**Proteome of SARS-CoV-infected human A549-ACE2 lung cells treated with vehicle (rows 1–368 of 4786)**

A549 is a human lung adenocarcinoma cell line, and this version was engineered to express ACE2, the entry receptor for SARS coronaviruses. The cells were pretreated with DMSO vehicle for 3 hours, infected with SARS-CoV at a low multiplicity (MOI 0.01), and lysed 24 hours later for whole-cell proteomics. They serve as the untreated infected reference in a study of the antiviral nucleoside tubercidin.

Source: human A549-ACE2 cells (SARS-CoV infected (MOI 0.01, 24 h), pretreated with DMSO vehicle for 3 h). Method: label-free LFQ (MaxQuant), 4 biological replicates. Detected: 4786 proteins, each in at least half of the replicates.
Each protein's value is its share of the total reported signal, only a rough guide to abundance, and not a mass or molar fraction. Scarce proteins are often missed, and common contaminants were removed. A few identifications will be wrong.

Gene	Name	Matched species	Abundance (%)	Detected in
KRT18	Keratin, type I cytoskeletal 18	Homo sapiens	2.4	4/4
KRT8	Keratin, type II cytoskeletal 8	Homo sapiens	2.4	4/4
ACTG1	Actin, cytoplasmic 2	Homo sapiens	1.9	4/4
ALDH1A1	Aldehyde dehydrogenase 1A1	Homo sapiens	1.8	4/4
VIM	Vimentin	Homo sapiens	1.6	4/4
GAPDH	Glyceraldehyde-3-phosphate dehydrogenase	Homo sapiens	1.2	4/4
PKM	Pyruvate kinase PKM	Homo sapiens	1.2	4/4
ANXA2/ANXA2P2	Annexin A2	Homo sapiens	1.1	4/4
FLNA	Filamin-A	Homo sapiens	1.1	4/4
ENO1	Alpha-enolase	Homo sapiens	1.1	4/4
HSPA8	Heat shock cognate 71 kDa protein	Homo sapiens	0.92	4/4
HSP90AA1	Heat shock protein HSP 90-alpha	Homo sapiens	0.87	4/4
FLNB	Filamin-B	Homo sapiens	0.82	4/4
PLEC	Plectin	Homo sapiens	0.82	4/4
ANXA1	Annexin A1	Homo sapiens	0.82	4/4
AKR1B10	Aldo-keto reductase family 1 member B10	Homo sapiens	0.8	4/4
ALDOA	Fructose-bisphosphate aldolase A	Homo sapiens	0.8	4/4
TKT	Transketolase	Homo sapiens	0.79	4/4
EEF1A1/EEF1A1P5	Elongation factor 1-alpha 1	Homo sapiens	0.74	4/4
G6PD	Glucose-6-phosphate 1-dehydrogenase	Homo sapiens	0.69	4/4
TUBA1B	Tubulin alpha-1B chain	Homo sapiens	0.69	4/4
AKR1C3	Aldo-keto reductase family 1 member C3	Homo sapiens	0.66	4/4
H4C1	Histone H4	Homo sapiens	0.65	4/4
TPI1	Triosephosphate isomerase	Homo sapiens	0.65	4/4
H2BC17/H2BC21/H2BC3/…	Histone H2B type 1-O	Homo sapiens	0.63	4/4
LDHA	L-lactate dehydrogenase A chain	Homo sapiens	0.62	4/4
AHNAK	Neuroblast differentiation-associated protein AHNAK	Homo sapiens	0.62	4/4
ACTN4	Alpha-actinin-4	Homo sapiens	0.56	4/4
YWHAZ	14-3-3 protein zeta/delta	Homo sapiens	0.56	4/4
HSPD1	60 kDa heat shock protein, mitochondrial	Homo sapiens	0.55	4/4
UGDH	UDP-glucose 6-dehydrogenase	Homo sapiens	0.54	4/4
PRDX1	Peroxiredoxin-1	Homo sapiens	0.54	4/4
ALDH3A1	Aldehyde dehydrogenase, dimeric NADP-preferring	Homo sapiens	0.51	4/4
TUBB4B	Tubulin beta-4B chain	Homo sapiens	0.5	4/4
EEF2	Elongation factor 2	Homo sapiens	0.5	4/4
PGD	6-phosphogluconate dehydrogenase, decarboxylating	Homo sapiens	0.49	4/4
LMNA	Prelamin-A/C	Homo sapiens	0.46	4/4
HSPA9	Stress-70 protein, mitochondrial	Homo sapiens	0.45	4/4
CFL1	Cofilin-1	Homo sapiens	0.44	4/4
AKR1B1	Aldo-keto reductase family 1 member B1	Homo sapiens	0.44	4/4
NPM1	Nucleophosmin	Homo sapiens	0.43	4/4
LDHB	L-lactate dehydrogenase B chain	Homo sapiens	0.43	4/4
PPIA	Peptidyl-prolyl cis-trans isomerase A	Homo sapiens	0.42	4/4
KRT7	Keratin, type II cytoskeletal 7	Homo sapiens	0.41	4/4
PGK1	Phosphoglycerate kinase 1	Homo sapiens	0.41	4/4
HSP90AB1	Heat shock protein HSP 90-beta	Homo sapiens	0.4	4/4
H1-2	Histone H1.2	Homo sapiens	0.36	4/4
TXN	Thioredoxin	Homo sapiens	0.34	4/4
NCL	Nucleolin	Homo sapiens	0.34	4/4
GPI	Glucose-6-phosphate isomerase	Homo sapiens	0.33	4/4
HSP90B1	Endoplasmin	Homo sapiens	0.33	4/4
FASN	Fatty acid synthase	Homo sapiens	0.32	4/4
HNRNPA2B1	Heterogeneous nuclear ribonucleoproteins A2/B1	Homo sapiens	0.31	4/4
HSPA5	Endoplasmic reticulum chaperone BiP	Homo sapiens	0.3	4/4
HSPA1A/HSPA1B	Heat shock 70 kDa protein 1A	Homo sapiens	0.3	4/4
HNRNPK	Heterogeneous nuclear ribonucleoprotein K	Homo sapiens	0.3	4/4
PFN1	Profilin-1	Homo sapiens	0.29	4/4
VCP	Transitional endoplasmic reticulum ATPase	Homo sapiens	0.29	4/4
S100A6	Protein S100-A6	Homo sapiens	0.28	4/4
MDH2	Malate dehydrogenase, mitochondrial	Homo sapiens	0.27	4/4
H2AX/H2AC1	Histone H2AX	Homo sapiens	0.27	4/4
HNRNPU	Heterogeneous nuclear ribonucleoprotein U	Homo sapiens	0.25	4/4
SLC25A5	ADP/ATP translocase 2	Homo sapiens	0.25	4/4
H3C1/H3-4/H3-5	Histone H3.1	Homo sapiens	0.24	4/4
BASP1	Brain acid soluble protein 1	Homo sapiens	0.24	4/4
NQO1	NAD(P)H dehydrogenase [quinone] 1	Homo sapiens	0.23	4/4
CANX	Calnexin	Homo sapiens	0.23	4/4
SPTAN1	Spectrin alpha chain, non-erythrocytic 1	Homo sapiens	0.22	4/4
MYH9	Myosin-9	Homo sapiens	0.22	4/4
ACLY	ATP-citrate synthase	Homo sapiens	0.22	4/4
NME2	Nucleoside diphosphate kinase B	Homo sapiens	0.22	4/4
SPTBN1	Spectrin beta chain, non-erythrocytic 1	Homo sapiens	0.21	4/4
HSPB1	Heat shock protein beta-1	Homo sapiens	0.21	4/4
TAGLN2	Transgelin-2	Homo sapiens	0.21	4/4
HNRNPA1	Heterogeneous nuclear ribonucleoprotein A1	Homo sapiens	0.21	4/4
H2AC20/H2AC18	Histone H2A type 2-C	Homo sapiens	0.21	4/4
ATP5F1B	ATP synthase F(1) complex subunit beta, mitochondrial	Homo sapiens	0.21	4/4
CALM3/CALM2/CALM1	Calmodulin-3	Homo sapiens	0.21	4/4
MSN	Moesin	Homo sapiens	0.2	4/4
AKR1C1	Aldo-keto reductase family 1 member C1	Homo sapiens	0.2	4/4
CLTC	Clathrin heavy chain 1	Homo sapiens	0.2	4/4
TMSB4X	Thymosin beta-4	Homo sapiens	0.2	4/4
TLN1	Talin-1	Homo sapiens	0.2	4/4
ATP5F1A	ATP synthase F(1) complex subunit alpha, mitochondrial	Homo sapiens	0.19	4/4
RPLP2	Large ribosomal subunit protein P2	Homo sapiens	0.19	4/4
AHNAK2	Protein AHNAK2	Homo sapiens	0.19	4/4
TUBB	Tubulin beta chain	Homo sapiens	0.19	4/4
RPS27A/UBA52/UBB/…	Ubiquitin-ribosomal protein eS31 fusion protein	Homo sapiens	0.19	4/4
VCL	Vinculin	Homo sapiens	0.18	4/4
DYNC1H1	Cytoplasmic dynein 1 heavy chain 1	Homo sapiens	0.18	4/4
P4HB	Protein disulfide-isomerase	Homo sapiens	0.18	4/4
TPM3	Tropomyosin alpha-3 chain	Homo sapiens	0.18	4/4
STIP1	Stress-induced-phosphoprotein 1	Homo sapiens	0.18	4/4
PCBP1	Poly(rC)-binding protein 1	Homo sapiens	0.18	4/4
LRPPRC	Leucine-rich PPR motif-containing protein, mitochondrial	Homo sapiens	0.18	4/4
GSTP1	Glutathione S-transferase P	Homo sapiens	0.17	4/4
S100A4	Protein S100-A4	Homo sapiens	0.17	4/4
PDIA3	Protein disulfide-isomerase A3	Homo sapiens	0.17	4/4
HNRNPM	Heterogeneous nuclear ribonucleoprotein M	Homo sapiens	0.17	4/4
CCT2	T-complex protein 1 subunit beta	Homo sapiens	0.16	4/4
RACK1	Small ribosomal subunit protein RACK1	Homo sapiens	0.16	4/4
RPLP0/RPLP0P6	Large ribosomal subunit protein uL10	Homo sapiens	0.16	4/4
MAP1B	Microtubule-associated protein 1B	Homo sapiens	0.16	4/4
EEF1G	Elongation factor 1-gamma	Homo sapiens	0.16	4/4
ANXA4	Annexin A4	Homo sapiens	0.16	4/4
CCT8	T-complex protein 1 subunit theta	Homo sapiens	0.16	4/4
ANXA5	Annexin A5	Homo sapiens	0.16	4/4
TALDO1	Transaldolase	Homo sapiens	0.16	4/4
YBX1	Y-box-binding protein 1	Homo sapiens	0.15	4/4
S100A11	Protein S100-A11	Homo sapiens	0.15	4/4
CALR	Calreticulin	Homo sapiens	0.15	4/4
MYOF	Myoferlin	Homo sapiens	0.15	4/4
UBA1	Ubiquitin-like modifier-activating enzyme 1	Homo sapiens	0.15	4/4
TGM2	Protein-glutamine gamma-glutamyltransferase 2	Homo sapiens	0.15	4/4
RPS19	Small ribosomal subunit protein eS19	Homo sapiens	0.15	4/4
VDAC1	Non-selective voltage-gated ion channel VDAC1	Homo sapiens	0.15	4/4
HSPA4	Heat shock 70 kDa protein 4	Homo sapiens	0.15	4/4
RPS3A	Small ribosomal subunit protein eS1	Homo sapiens	0.15	4/4
YWHAE	14-3-3 protein epsilon	Homo sapiens	0.15	4/4
PRKDC	DNA-dependent protein kinase catalytic subunit	Homo sapiens	0.15	4/4
HSPE1	10 kDa heat shock protein, mitochondrial	Homo sapiens	0.14	4/4
IQGAP1	Ras GTPase-activating-like protein IQGAP1	Homo sapiens	0.14	4/4
PABPC1/PABPC3	Polyadenylate-binding protein 1	Homo sapiens	0.14	4/4
MTHFD1	C-1-tetrahydrofolate synthase, cytoplasmic	Homo sapiens	0.14	4/4
EZR	Ezrin	Homo sapiens	0.14	4/4
SLC3A2	Amino acid transporter heavy chain SLC3A2	Homo sapiens	0.14	4/4
LGALS1	Galectin-1	Homo sapiens	0.14	4/4
VDAC2	Non-selective voltage-gated ion channel VDAC2	Homo sapiens	0.14	4/4
EIF4A1	Eukaryotic initiation factor 4A-I	Homo sapiens	0.14	4/4
PLS3	Plastin-3	Homo sapiens	0.13	4/4
EEF1D	Elongation factor 1-delta	Homo sapiens	0.13	4/4
YWHAQ	14-3-3 protein theta	Homo sapiens	0.13	4/4
CCT3	T-complex protein 1 subunit gamma	Homo sapiens	0.13	4/4
RPS4X	Small ribosomal subunit protein eS4, X isoform	Homo sapiens	0.13	4/4
DPYSL2	Dihydropyrimidinase-related protein 2	Homo sapiens	0.13	4/4
HNRNPC	Heterogeneous nuclear ribonucleoproteins C1/C2	Homo sapiens	0.13	4/4
DDX5	Probable ATP-dependent RNA helicase DDX5	Homo sapiens	0.13	4/4
RPSA	Small ribosomal subunit protein uS2	Homo sapiens	0.13	4/4
EIF5A/EIF5AL1	Eukaryotic translation initiation factor 5A-1	Homo sapiens	0.13	4/4
SFPQ	Splicing factor, proline- and glutamine-rich	Homo sapiens	0.12	4/4
AARS1	Alanine--tRNA ligase, cytoplasmic	Homo sapiens	0.12	4/4
PA2G4	Proliferation-associated protein 2G4	Homo sapiens	0.12	4/4
CCT4	T-complex protein 1 subunit delta	Homo sapiens	0.12	4/4
SYNCRIP	Heterogeneous nuclear ribonucleoprotein Q	Homo sapiens	0.12	4/4
PYGB	Glycogen phosphorylase, brain form	Homo sapiens	0.12	4/4
PTBP1	Polypyrimidine tract-binding protein 1	Homo sapiens	0.12	4/4
RPL8	Large ribosomal subunit protein uL2	Homo sapiens	0.12	4/4
LASP1	LIM and SH3 domain protein 1	Homo sapiens	0.12	4/4
TXNRD1	Thioredoxin reductase 1, cytoplasmic	Homo sapiens	0.12	4/4
EPRS1	Bifunctional glutamate/proline--tRNA ligase	Homo sapiens	0.11	4/4
AHCY	Adenosylhomocysteinase	Homo sapiens	0.11	4/4
PHB1	Prohibitin 1	Homo sapiens	0.11	4/4
GDI2	Rab GDP dissociation inhibitor beta	Homo sapiens	0.11	4/4
CLIC1	Chloride intracellular channel protein 1	Homo sapiens	0.11	4/4
PHB2	Prohibitin-2	Homo sapiens	0.11	4/4
MDH1	Malate dehydrogenase, cytoplasmic	Homo sapiens	0.11	4/4
SFN	14-3-3 protein sigma	Homo sapiens	0.11	4/4
CCT6A	T-complex protein 1 subunit zeta	Homo sapiens	0.11	4/4
ETFA	Electron transfer flavoprotein subunit alpha, mitochondrial	Homo sapiens	0.11	4/4
RAN	GTP-binding nuclear protein Ran	Homo sapiens	0.11	4/4
DHX9	ATP-dependent RNA helicase A	Homo sapiens	0.11	4/4
PGAM1	Phosphoglycerate mutase 1	Homo sapiens	0.11	4/4
UCHL1	Ubiquitin carboxyl-terminal hydrolase isozyme L1	Homo sapiens	0.11	4/4
CAST	Calpastatin	Homo sapiens	0.11	4/4
RPL4	Large ribosomal subunit protein uL4	Homo sapiens	0.1	4/4
SQSTM1	Sequestosome-1	Homo sapiens	0.1	4/4
FKBP4	Peptidyl-prolyl cis-trans isomerase FKBP4	Homo sapiens	0.1	4/4
YWHAG	14-3-3 protein gamma	Homo sapiens	0.1	4/4
ATP2A2	Sarcoplasmic/endoplasmic reticulum calcium ATPase 2	Homo sapiens	0.1	4/4
YWHAB	14-3-3 protein beta/alpha	Homo sapiens	0.1	4/4
CAP1	Adenylyl cyclase-associated protein 1	Homo sapiens	0.1	4/4
KPNB1	Importin subunit beta-1	Homo sapiens	0.1	4/4
RPS13	Small ribosomal subunit protein uS15	Homo sapiens	0.1	4/4
HADHA	Trifunctional enzyme subunit alpha, mitochondrial	Homo sapiens	0.1	4/4
DDX3X	ATP-dependent RNA helicase DDX3X	Homo sapiens	0.1	4/4
PRDX6	Peroxiredoxin-6	Homo sapiens	0.1	4/4
HNRNPH1	Heterogeneous nuclear ribonucleoprotein H	Homo sapiens	0.099	4/4
PCNA	Proliferating cell nuclear antigen	Homo sapiens	0.098	4/4
CSE1L	Exportin-2	Homo sapiens	0.097	4/4
RPS3	Small ribosomal subunit protein uS3	Homo sapiens	0.097	4/4
CCT5	T-complex protein 1 subunit epsilon	Homo sapiens	0.096	4/4
POGLUT1	Protein O-glucosyltransferase 1	Homo sapiens	0.096	3/4
PPIB	Peptidyl-prolyl cis-trans isomerase B	Homo sapiens	0.096	4/4
RBMX	RNA-binding motif protein, X chromosome	Homo sapiens	0.096	4/4
ACTN1	Alpha-actinin-1	Homo sapiens	0.096	4/4
GOT2	Aspartate aminotransferase, mitochondrial	Homo sapiens	0.096	4/4
PDIA4	Protein disulfide-isomerase A4	Homo sapiens	0.096	4/4
RNH1	Ribonuclease inhibitor	Homo sapiens	0.095	4/4
RPS18	Small ribosomal subunit protein uS13	Homo sapiens	0.093	4/4
RPL17	Large ribosomal subunit protein uL22	Homo sapiens	0.093	4/4
PDCD6IP	Programmed cell death 6-interacting protein	Homo sapiens	0.093	4/4
HSPH1	Heat shock protein 105 kDa	Homo sapiens	0.092	4/4
RPS14	Small ribosomal subunit protein uS11	Homo sapiens	0.092	4/4
RRBP1	Ribosome-binding protein 1	Homo sapiens	0.091	4/4
PTMA	Prothymosin alpha	Homo sapiens	0.09	4/4
RPS2	Small ribosomal subunit protein uS5	Homo sapiens	0.089	4/4
ILF3	Interleukin enhancer-binding factor 3	Homo sapiens	0.089	4/4
PPP2R1A	Serine/threonine-protein phosphatase 2A 65 kDa regulatory subunit A alpha isoform	Homo sapiens	0.089	4/4
NONO	Non-POU domain-containing octamer-binding protein	Homo sapiens	0.089	4/4
SERBP1	SERPINE1 mRNA-binding protein 1	Homo sapiens	0.088	4/4
C1QBP	Complement component 1 Q subcomponent-binding protein, mitochondrial	Homo sapiens	0.087	4/4
RPL13	Large ribosomal subunit protein eL13	Homo sapiens	0.087	4/4
SND1	Staphylococcal nuclease domain-containing protein 1	Homo sapiens	0.087	4/4
RPL3	Large ribosomal subunit protein uL3	Homo sapiens	0.086	4/4
TUFM	Elongation factor Tu, mitochondrial	Homo sapiens	0.086	4/4
SET/SETSIP	Protein SET	Homo sapiens	0.086	4/4
TRIM28	Transcription intermediary factor 1-beta	Homo sapiens	0.085	4/4
ATIC	Bifunctional purine biosynthesis protein ATIC	Homo sapiens	0.085	4/4
MATR3	Matrin-3	Homo sapiens	0.084	4/4
RPL6	Large ribosomal subunit protein eL6	Homo sapiens	0.083	4/4
CCT7	T-complex protein 1 subunit eta	Homo sapiens	0.083	4/4
HNRNPL	Heterogeneous nuclear ribonucleoprotein L	Homo sapiens	0.083	4/4
CSTB	Cystatin-B	Homo sapiens	0.082	4/4
ITGB1	Integrin beta-1	Homo sapiens	0.082	4/4
IDH1	Isocitrate dehydrogenase [NADP] cytoplasmic	Homo sapiens	0.082	4/4
RPL23	Large ribosomal subunit protein uL14	Homo sapiens	0.081	4/4
S100A10	Protein S100-A10	Homo sapiens	0.081	4/4
KYNU	Kynureninase	Homo sapiens	0.081	4/4
PRDX5	Peroxiredoxin-5, mitochondrial	Homo sapiens	0.08	4/4
AGR2	Anterior gradient protein 2 homolog	Homo sapiens	0.08	4/4
PTGES3	Prostaglandin E synthase 3	Homo sapiens	0.08	4/4
PARK7	Parkinson disease protein 7	Homo sapiens	0.08	4/4
PDIA6	Protein disulfide-isomerase A6	Homo sapiens	0.079	4/4
IMMT	MICOS complex subunit MIC60	Homo sapiens	0.079	4/4
RAB1A	Ras-related protein Rab-1A	Homo sapiens	0.079	4/4
GSR	Glutathione reductase, mitochondrial	Homo sapiens	0.078	4/4
RPL7A	Large ribosomal subunit protein eL8	Homo sapiens	0.078	4/4
MVP	Major vault protein	Homo sapiens	0.077	4/4
DSTN	Destrin	Homo sapiens	0.077	4/4
RPS8	Small ribosomal subunit protein eS8	Homo sapiens	0.077	4/4
RPL10A	Large ribosomal subunit protein uL1	Homo sapiens	0.077	4/4
TCP1	T-complex protein 1 subunit alpha	Homo sapiens	0.077	4/4
FSCN1	Fascin	Homo sapiens	0.076	4/4
DNM1	Dynamin-1	Homo sapiens	0.076	4/4
HDGF	Hepatoma-derived growth factor	Homo sapiens	0.076	4/4
ACTC1/ACTA2/ACTG2/…	Actin, alpha cardiac muscle 1	Homo sapiens	0.075	4/4
RPS5	Small ribosomal subunit protein uS7	Homo sapiens	0.075	4/4
RPS6	Small ribosomal subunit protein eS6	Homo sapiens	0.073	4/4
CBR1	Carbonyl reductase [NADPH] 1	Homo sapiens	0.073	4/4
HNRNPA0	Heterogeneous nuclear ribonucleoprotein A0	Homo sapiens	0.072	4/4
HNRNPD	Heterogeneous nuclear ribonucleoprotein D0	Homo sapiens	0.072	4/4
KHSRP	Far upstream element-binding protein 2	Homo sapiens	0.071	4/4
LMNB1	Lamin-B1	Homo sapiens	0.071	4/4
APEX1	DNA repair nuclease/redox regulator APEX1	Homo sapiens	0.07	4/4
RPL18	Large ribosomal subunit protein eL18	Homo sapiens	0.07	4/4
EIF4G1	Eukaryotic translation initiation factor 4 gamma 1	Homo sapiens	0.07	4/4
CLTA	Clathrin light chain A	Homo sapiens	0.07	4/4
TPM4	Tropomyosin alpha-4 chain	Homo sapiens	0.069	4/4
XRCC6	X-ray repair cross-complementing protein 6	Homo sapiens	0.069	4/4
COTL1	Coactosin-like protein	Homo sapiens	0.069	4/4
ASPH	Aspartyl/asparaginyl beta-hydroxylase	Homo sapiens	0.068	4/4
BLVRB	Flavin reductase (NADPH)	Homo sapiens	0.068	4/4
RPL11	Large ribosomal subunit protein uL5	Homo sapiens	0.068	4/4
RPS7	Small ribosomal subunit protein eS7	Homo sapiens	0.068	4/4
AIFM1	Apoptosis-inducing factor 1, mitochondrial	Homo sapiens	0.067	4/4
GCN1	Stalled ribosome sensor GCN1	Homo sapiens	0.067	4/4
TARS1	Threonine--tRNA ligase 1, cytoplasmic	Homo sapiens	0.067	4/4
GANAB	Neutral alpha-glucosidase AB	Homo sapiens	0.067	4/4
DDX21	Nucleolar RNA helicase 2	Homo sapiens	0.066	4/4
CPS1	Carbamoyl-phosphate synthase [ammonia], mitochondrial	Homo sapiens	0.066	4/4
RPS25	Small ribosomal subunit protein eS25	Homo sapiens	0.066	4/4
MAP4	Microtubule-associated protein 4	Homo sapiens	0.065	4/4
CTTN	Src substrate cortactin	Homo sapiens	0.064	4/4
EIF4B	Eukaryotic translation initiation factor 4B	Homo sapiens	0.064	4/4
RPS28	Small ribosomal subunit protein eS28	Homo sapiens	0.064	4/4
GARS1	Glycine--tRNA ligase	Homo sapiens	0.064	4/4
PAICS	Bifunctional phosphoribosylaminoimidazole carboxylase/phosphoribosylaminoimidazole succinocarboxamide synthetase	Homo sapiens	0.063	4/4
FUBP1	Far upstream element-binding protein 1	Homo sapiens	0.063	4/4
BANF1	Barrier-to-autointegration factor	Homo sapiens	0.063	4/4
CAPN2	Calpain-2 catalytic subunit	Homo sapiens	0.063	4/4
EEF1B2	Elongation factor 1-beta	Homo sapiens	0.063	4/4
RPL12	Large ribosomal subunit protein uL11	Homo sapiens	0.062	4/4
RPL26	Large ribosomal subunit protein uL24	Homo sapiens	0.061	4/4
PFKP	ATP-dependent 6-phosphofructokinase, platelet type	Homo sapiens	0.061	4/4
PPA1	Inorganic pyrophosphatase	Homo sapiens	0.061	4/4
TMSB10	Thymosin beta-10	Homo sapiens	0.061	4/4
PCBP2	Poly(rC)-binding protein 2	Homo sapiens	0.061	4/4
RPL31	Large ribosomal subunit protein eL31	Homo sapiens	0.061	4/4
RPL5	Large ribosomal subunit protein uL18	Homo sapiens	0.06	4/4
CSRP1	Cysteine and glycine-rich protein 1	Homo sapiens	0.06	4/4
EIF3A	Eukaryotic translation initiation factor 3 subunit A	Homo sapiens	0.06	4/4
MARCKS	Myristoylated alanine-rich C-kinase substrate	Homo sapiens	0.06	4/4
CTSD	Cathepsin D	Homo sapiens	0.059	4/4
PRDX3	Thioredoxin-dependent peroxide reductase, mitochondrial	Homo sapiens	0.059	4/4
TRAP1	Heat shock protein 75 kDa, mitochondrial	Homo sapiens	0.059	4/4
CKAP4	Cytoskeleton-associated protein 4	Homo sapiens	0.059	4/4
WDR1	WD repeat-containing protein 1	Homo sapiens	0.059	4/4
RPLP1	Large ribosomal subunit protein P1	Homo sapiens	0.059	4/4
PEBP1	Phosphatidylethanolamine-binding protein 1	Homo sapiens	0.058	4/4
RPL19	Large ribosomal subunit protein eL19	Homo sapiens	0.058	4/4
PSMA1	Proteasome subunit alpha type-1	Homo sapiens	0.058	4/4
RPS11	Small ribosomal subunit protein uS17	Homo sapiens	0.057	4/4
PSMC2	26S proteasome regulatory subunit 7	Homo sapiens	0.057	4/4
PLIN3	Perilipin-3	Homo sapiens	0.056	4/4
POR	NADPH--cytochrome P450 reductase	Homo sapiens	0.056	4/4
EIF2S2	Eukaryotic translation initiation factor 2 subunit 2	Homo sapiens	0.056	4/4
RPN1	Dolichyl-diphosphooligosaccharide--protein glycosyltransferase subunit 1	Homo sapiens	0.056	4/4
NPEPPS	Puromycin-sensitive aminopeptidase	Homo sapiens	0.055	4/4
RAB10	Ras-related protein Rab-10	Homo sapiens	0.055	4/4
CAND1	Cullin-associated NEDD8-dissociated protein 1	Homo sapiens	0.055	4/4
ECH1	Delta(3,5)-Delta(2,4)-dienoyl-CoA isomerase, mitochondrial	Homo sapiens	0.054	4/4
ATP1A1	Sodium/potassium-transporting ATPase subunit alpha-1	Homo sapiens	0.054	4/4
RPL23A	Large ribosomal subunit protein uL23	Homo sapiens	0.054	4/4
XRCC5	X-ray repair cross-complementing protein 5	Homo sapiens	0.054	4/4
RPS12	Small ribosomal subunit protein eS12	Homo sapiens	0.054	4/4
IARS1	Isoleucine--tRNA ligase, cytoplasmic	Homo sapiens	0.054	4/4
MCM6	DNA replication licensing factor MCM6	Homo sapiens	0.053	4/4
HMGN2	Non-histone chromosomal protein HMG-17	Homo sapiens	0.053	4/4
ARHGDIA	Rho GDP-dissociation inhibitor 1	Homo sapiens	0.053	4/4
MKI67	Proliferation marker protein Ki-67	Homo sapiens	0.053	4/4
RUVBL1	RuvB-like 1	Homo sapiens	0.053	4/4
RARS1	Arginine--tRNA ligase, cytoplasmic	Homo sapiens	0.052	4/4
RPL7	Large ribosomal subunit protein uL30	Homo sapiens	0.052	4/4
CS	Citrate synthase, mitochondrial	Homo sapiens	0.052	4/4
ECHS1	Enoyl-CoA hydratase, mitochondrial	Homo sapiens	0.052	4/4
SOD1	Superoxide dismutase [Cu-Zn]	Homo sapiens	0.052	4/4
PSMD1	26S proteasome non-ATPase regulatory subunit 1	Homo sapiens	0.052	4/4
MIF	Macrophage migration inhibitory factor	Homo sapiens	0.051	4/4
PSAT1	Phosphoserine aminotransferase	Homo sapiens	0.051	4/4
MYL6	Myosin light polypeptide 6	Homo sapiens	0.051	4/4
NSFL1C	NSFL1 cofactor p47	Homo sapiens	0.051	4/4
PSMA3	Proteasome subunit alpha type-3	Homo sapiens	0.051	4/4
SRSF3	Serine/arginine-rich splicing factor 3	Homo sapiens	0.051	4/4
NAMPT	Nicotinamide phosphoribosyltransferase	Homo sapiens	0.05	4/4
G3BP1	Ras GTPase-activating protein-binding protein 1	Homo sapiens	0.05	4/4
NUDC	Nuclear migration protein nudC	Homo sapiens	0.05	4/4
HNRNPR	Heterogeneous nuclear ribonucleoprotein R	Homo sapiens	0.05	4/4
HUWE1	E3 ubiquitin-protein ligase HUWE1	Homo sapiens	0.05	4/4
PRKCSH	Glucosidase 2 subunit beta	Homo sapiens	0.049	4/4
RPL22	Large ribosomal subunit protein eL22	Homo sapiens	0.049	4/4
PSMD2	26S proteasome non-ATPase regulatory subunit 2	Homo sapiens	0.049	4/4
RPL24	Large ribosomal subunit protein eL24	Homo sapiens	0.049	4/4
GOT1	Aspartate aminotransferase, cytoplasmic	Homo sapiens	0.049	4/4
HNRNPAB	Heterogeneous nuclear ribonucleoprotein A/B	Homo sapiens	0.049	4/4
NACA	Nascent polypeptide-associated complex subunit alpha	Homo sapiens	0.048	4/4
KIF5B	Kinesin-1 heavy chain	Homo sapiens	0.048	4/4
ETFB	Electron transfer flavoprotein subunit beta	Homo sapiens	0.048	4/4
NUMA1	Nuclear mitotic apparatus protein 1	Homo sapiens	0.048	4/4
SEPTIN9	Septin-9	Homo sapiens	0.048	4/4
RAB7A	Ras-related protein Rab-7a	Homo sapiens	0.048	4/4
RAB11B	Ras-related protein Rab-11B	Homo sapiens	0.048	4/4
IMPDH2	Inosine-5'-monophosphate dehydrogenase 2	Homo sapiens	0.048	4/4
UQCRC1	Cytochrome b-c1 complex subunit 1, mitochondrial	Homo sapiens	0.048	4/4
HMGCS1	Hydroxymethylglutaryl-CoA synthase, cytoplasmic	Homo sapiens	0.047	4/4
EIF4H	Eukaryotic translation initiation factor 4H	Homo sapiens	0.047	4/4
CTNNA1	Catenin alpha-1	Homo sapiens	0.047	4/4
LRRC59	Leucine-rich repeat-containing protein 59	Homo sapiens	0.047	4/4
CORO1C	Coronin-1C	Homo sapiens	0.047	4/4
PARP1	Poly [ADP-ribose] polymerase 1	Homo sapiens	0.047	4/4
CBX3	Chromobox protein homolog 3	Homo sapiens	0.047	4/4
TMPO	Lamina-associated polypeptide 2, isoform alpha	Homo sapiens	0.047	4/4
CAPZB	F-actin-capping protein subunit beta	Homo sapiens	0.046	4/4
RPS17	Small ribosomal subunit protein eS17	Homo sapiens	0.046	4/4
UQCRC2	Cytochrome b-c1 complex subunit 2, mitochondrial	Homo sapiens	0.046	4/4
PDLIM1	PDZ and LIM domain protein 1	Homo sapiens	0.046	4/4
TFRC	Transferrin receptor protein 1	Homo sapiens	0.046	4/4
RPS10/RPS10P5	Small ribosomal subunit protein eS10	Homo sapiens	0.046	4/4
DDX1	ATP-dependent RNA helicase DDX1	Homo sapiens	0.046	4/4
9b	ORF9b protein	Severe acute respiratory syndrome coronavirus	0.046	4/4
KTN1	Kinectin	Homo sapiens	0.046	4/4
EPHX1	Epoxide hydrolase 1	Homo sapiens	0.046	4/4
RPL14	Large ribosomal subunit protein eL14	Homo sapiens	0.046	4/4
GNL3	Guanine nucleotide-binding protein-like 3	Homo sapiens	0.045	4/4
RPS9	Small ribosomal subunit protein uS4	Homo sapiens	0.045	4/4
HNRNPDL	Heterogeneous nuclear ribonucleoprotein D-like	Homo sapiens	0.045	4/4
RAD23B	UV excision repair protein RAD23 homolog B	Homo sapiens	0.045	4/4
YARS1	Tyrosine--tRNA ligase, cytoplasmic	Homo sapiens	0.045	4/4
DLST	Dihydrolipoyllysine-residue succinyltransferase component of 2-oxoglutarate dehydrogenase complex, mitochondrial	Homo sapiens	0.045	4/4

Besides cytoskeletal and glycolytic proteins, aldo-keto reductases (AKR1B10, AKR1C3, AKR1B1) and aldehyde dehydrogenases (ALDH1A1, ALDH3A1) rank very high. This fits the constitutively active NRF2 antioxidant program of A549 cells, which carry a KEAP1 mutation.